Effect of 0.45 µm filtration on the human saliva proteome

Pooled stimulated whole saliva from healthy volunteers was centrifuged and then passed through a 0.45 µm polyethersulfone syringe filter. This larger pore size is also widely used to clarify saliva for laboratory assays. The filtered saliva was compared with the same saliva after centrifugation alone.

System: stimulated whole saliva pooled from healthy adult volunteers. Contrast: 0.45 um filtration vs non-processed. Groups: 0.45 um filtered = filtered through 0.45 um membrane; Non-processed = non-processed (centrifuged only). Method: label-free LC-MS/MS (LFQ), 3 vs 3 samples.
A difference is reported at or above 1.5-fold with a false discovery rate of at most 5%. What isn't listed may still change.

Of 155 proteins compared, 17 were higher and 24 lower in “0.45 um filtered” than in “Non-processed”.

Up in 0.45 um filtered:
Symbol	Protein id	Description	Fold	q
ALB	P02768	Albumin	6.1×	0.02
TF	P02787	Serotransferrin	5.9×	0.006
LEG1	Q6P5S2	Protein LEG1 homolog	5.5×	0.04
ARHGDIB	P52566	Rho GDP-dissociation inhibitor 2	5.1×	0.05
AZGP1	P25311	Zinc-alpha-2-glycoprotein	4.2×	0.02
LCN1/LCN1P1	P31025	Lipocalin-1	4.2×	0.04
HP	P00738	Haptoglobin	3.9×	0.01
HPX	P02790	Hemopexin	3.7×	0.04
IGKC	P01834	Immunoglobulin kappa constant	3.2×	0.02
IGLC2/IGLC3/IGLC6	P0DOY2	Immunoglobulin lambda constant 2	3.1×	0.03
TALDO1	P37837	Transaldolase	2.9×	0.02
FABP5	Q01469	Fatty acid-binding protein 5	2.7×	0.04
JCHAIN	P01591	Immunoglobulin J chain	2.6×	0.04
CST4	P01036	Cystatin-S	2.4×	0.05
IGKV3D-11/IGKV3-11	A0A0A0MRZ8	Immunoglobulin kappa variable 3D-11	2.3×	0.03
KLK1	P06870	Kallikrein-1	2.2×	0.04

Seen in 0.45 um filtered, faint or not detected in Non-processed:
Gene	Accession	Name	Replicates detected
TCN1	P20061	Transcobalamin-1	3/3

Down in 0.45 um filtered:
Gene	Accession	Protein name	Fold	q
KRT13	P13646	Keratin, type I cytoskeletal 13	570×	0.003
H2BC12/H2BC11/H2BC12L/…	O60814	Histone H2B type 1-K	240×	0.001
KRT4	P19013	Keratin, type II cytoskeletal 4	160×	0.006
STATH	P02808	Statherin	68×	0.003
KRT6C	P48668	Keratin, type II cytoskeletal 6C	43×	0.004
CTSG	P08311	Cathepsin G	31×	0.003
HSPB1	P04792	Heat shock protein beta-1	28×	0.001
PDCD6IP	Q8WUM4	Programmed cell death 6-interacting protein	25×	0.03
LYZ	P61626	Lysozyme C	23×	0.005
ANXA1	P04083	Annexin A1	18×	0.02
ELANE	P08246	Neutrophil elastase	16×	0.003
PRDX1	Q06830	Peroxiredoxin-1	14×	0.006
TGM3	Q08188	Protein-glutamine gamma-glutamyltransferase E	13×	0.02
KRT6A	P02538	Keratin, type II cytoskeletal 6A	9.6×	0.02
DEFA1/DEFA3	P59665	Neutrophil defensin 1	7.7×	0.01
KRT16	P08779	Keratin, type I cytoskeletal 16	5.6×	0.02
ECM1	Q16610	Extracellular matrix protein 1	4.8×	0.005
H2AC18/H2AC20/H2AC11/…	Q6FI13	Histone H2A type 2-A	4.6×	0.03
EZR	P15311	Ezrin	4.4×	0.02
ACTN4	O43707	Alpha-actinin-4	3.8×	0.03
CLIC1	O00299	Chloride intracellular channel protein 1	3.8×	0.02
ERO1A	Q96HE7	ERO1-like protein alpha	3.4×	0.02
AZU1	P20160	Azurocidin	3.1×	0.04
LTF	P02788	Lactotransferrin	2.8×	0.05

Losses concentrate on cell-derived material: the oral keratins KRT13 and KRT4, histones, and neutrophil proteins such as cathepsin G, neutrophil elastase and defensin 1. Secreted statherin, lysozyme and lactotransferrin are also reduced. Plasma proteins (albumin, serotransferrin, haptoglobin, hemopexin) and immunoglobulins are relatively higher, most likely because they make up more of what passes through.